## NVIE_016160 (Peptide/opine/nickel ABC uptake transporter, substrate-binding protein), Nitrososphaera viennensis

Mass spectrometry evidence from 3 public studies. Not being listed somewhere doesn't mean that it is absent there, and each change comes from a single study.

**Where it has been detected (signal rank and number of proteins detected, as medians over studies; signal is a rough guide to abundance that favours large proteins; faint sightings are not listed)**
cultured cells — rank 560 of 1100 (2 studies, 410 to 700)

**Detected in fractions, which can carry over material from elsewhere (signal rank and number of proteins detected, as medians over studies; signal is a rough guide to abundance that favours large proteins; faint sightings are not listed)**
cultured cells, membranes — rank 88 of 530 (1 study)

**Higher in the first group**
Nitrososphaera viennensis strain EN76 cultures | 0.1 mM vs 2 mM inorganic carbon, with catalase | 2.3x (n=9)
Nitrososphaera viennensis strain EN76 cultures | 0 mM vs 0.25 mM inorganic carbon, with pyruvate | 1.7x (n=5)